== OLA1 (Obg-like ATPase 1) in Sus scrofa ==

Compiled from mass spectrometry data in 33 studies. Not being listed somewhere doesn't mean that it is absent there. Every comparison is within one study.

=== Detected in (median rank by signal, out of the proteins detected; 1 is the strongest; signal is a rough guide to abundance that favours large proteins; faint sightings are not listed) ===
pancreatic ductal organoids — rank 500 of 8300 (1 study)
pituitary gland — rank 530 of 6400 (1 study)
pancreas — rank 530 of 6500 (2 studies, 530 to 540)
lung lower lobe — rank 410 of 3200 (1 study)
small intestine submucosa — rank 290 of 1300 (1 study)
lung upper lobe — rank 440 of 2900 (1 study)
stomach fundus — rank 420 of 2400 (1 study)
caudate nucleus — rank 640 of 5100 (1 study)
cerebral cortex — rank 670 of 4600 (1 study)
skeletal muscle — rank 430 of 1900 (2 studies, 420 to 450)
IPEC-J2 cells — rank 470 of 2000 (1 study)
left ventricle — rank 780 of 5000 (1 study)
vocal fold — rank 440 of 1600 (1 study)
right ventricle — rank 870 of 5000 (1 study)
anterior pituitary cells — rank 1000 of 6400 (1 study)
right atrium — rank 910 of 5200 (1 study)
left atrium — rank 920 of 5200 (1 study)
distal colon — rank 730 of 3200 (1 study)
oocytes — rank 550 of 1700 (1 study)
IPEC-J2 cells (Sus scrofa with Salmonella enterica) — rank 620 of 2100 (1 study)
lung — rank 930 of 4600 (1 study)
heart — rank 680 of 2400 (1 study)
kidney — rank 810 of 3300 (1 study)
duodenum — rank 850 of 3500 (1 study)
endometrium — rank 1100 of 5100 (1 study)
heart left ventricle — rank 780 of 2400 (2 studies, 720 to 830)
jejunum (Sus scrofa domesticus with Porcine epidemic diarrhea virus) — rank 560 of 1300 (1 study)
longissimus dorsi muscle — rank 1100 of 5100 (1 study)
lung — rank 1100 of 4200 (2 studies, 700 to 1500)
artery — rank 800 of 2100 (1 study)
stomach pylorus — rank 1000 of 3000 (1 study)
liver — rank 1100 of 3700 (2 studies, 1100 to 1200)
jejunum — rank 690 of 1300 (1 study)
airway leukocytes — rank 970 of 2400 (1 study)
heart — rank 750 of 1400 (1 study)
ileum — rank 1200 of 3300 (1 study)
blood plasma — rank 680 of 1000 (1 study)
proximal colon — rank 1300 of 3500 (1 study)
granulosa cells — rank 1300 of 3700 (2 studies, 600 to 2100)
peripheral blood mononuclear cells — rank 1200 of 2800 (1 study)
jejunum — rank 1300 of 3500 (1 study)
breast — rank 1300 of 2200 (1 study)
cecum — rank 1700 of 3500 (1 study)

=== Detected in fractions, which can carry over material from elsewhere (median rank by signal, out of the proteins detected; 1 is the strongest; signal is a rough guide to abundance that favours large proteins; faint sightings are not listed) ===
heart, extracellular matrix — rank 110 of 530 (1 study)
kidney, cytosol — rank 450 of 1600 (1 study)

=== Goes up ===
6 months vs 0 months old, large-body Lijiang pigs, in longissimus dorsi muscle of large-body Lijiang pigs: 2.5-fold (n=3)
6 months vs 0 months old, small-body Lijiang pigs, in longissimus dorsi muscle of small-body Lijiang pigs: 2.9-fold (n=3)